# RNA 3'-terminal phosphate cyclase (Rtca) in Rattus norvegicus

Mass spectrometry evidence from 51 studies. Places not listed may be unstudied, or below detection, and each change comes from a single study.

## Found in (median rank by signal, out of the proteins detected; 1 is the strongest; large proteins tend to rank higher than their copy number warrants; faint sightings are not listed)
heart primordium: #740 of 7200 (1 study)
primitive heart tube: #760 of 7100 (1 study)
cultured neuronal cells: #840 of 6300 (1 study)
trigeminal ganglion: #940 of 4800 (1 study)
astrocytes: #820 of 3700 (1 study)
PC12 cells: #830 of 3700 (2 studies, 750 to 920)
neurointermediate lobe of pituitary: #1200 of 7000 (1 study)
INS-1 cells: #980 of 5000 (1 study)
ovary: #760 of 2400 (1 study)
INS-1E cells: #1600 of 10000 (1 study)
kidney tubules: #1300 of 5900 (1 study)
heart: #1300 of 4400 (7 studies, 1200 to 1500)
NR8383 cells: #1500 of 6000 (1 study)
testis: #1300 of 4400 (2 studies)
cardiac fibroblasts: #1100 of 2800 (1 study)
cerebellar white matter: #1400 of 4900 (1 study)
cerebellum molecular layer: #1500 of 5100 (1 study)
glomerulus: #1700 of 6200 (1 study)
lung: #1900 of 7600 (2 studies, 1900 to 2000)
thymus: #1400 of 3800 (1 study)
RCS cells: #1400 of 3400 (1 study)
kidney: #1900 of 6200 (2 studies, 1700 to 2000)
hippocampus: #1900 of 5600 (5 studies, 880 to 2500)
spinal cord: #2000 of 6700 (2 studies, 1900 to 2200)
cortical neurons: #1700 of 4700 (1 study)
medial amygdala: #1900 of 4500 (1 study)
cardiomyocytes: #1700 of 3500 (2 studies, 1100 to 2300)
prostate: #1800 of 3900 (1 study)
heart left ventricle: #1800 of 3300 (4 studies, 1200 to 1900)
submandibular gland: #2200 of 4700 (1 study)
cardiomyocyte-neuron co-culture: #1600 of 2500 (1 study)
bone marrow mesenchymal stromal cells: #2800 of 7300 (1 study)
skeletal muscle: #2000 of 3400 (1 study)
brain: #2100 of 3300 (2 studies, 1800 to 2400)
liver: #2200 of 3500 (3 studies, 1500 to 2900)
atrial cardiomyocytes: #2900 of 4400 (1 study)
frontal cortex: #3500 of 5800 (2 studies, 3100 to 4000)

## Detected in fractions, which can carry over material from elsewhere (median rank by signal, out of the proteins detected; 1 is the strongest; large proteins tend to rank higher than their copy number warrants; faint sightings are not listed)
INS-1E cells, cytoplasm: #770 of 6800 (1 study)

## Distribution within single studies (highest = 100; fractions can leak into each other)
testis 100, kidney 57, lung 53, skeletal muscle 45
fractions of INS-1E cells: cytoplasm 100, whole 29, nucleus 3, membranes 3

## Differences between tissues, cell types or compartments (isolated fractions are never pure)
defect callus with scaffold vs contralateral bone, non-diabetic rats, 21 days — femoral bone tissue of rats — 1.4x higher (n=4)
cytoplasm vs total lysate — Rattus norvegicus INS-1E cells — 2.5x higher (n=3)
membrane fraction vs total lysate — Rattus norvegicus INS-1E cells — 12x lower (n=3)
nucleus vs total lysate — Rattus norvegicus INS-1E cells — 10x lower (n=3)
testis vs kidney — Rattus norvegicus — 1.8x higher (n=4)
testis vs liver — Rattus norvegicus — 5x higher (n=3)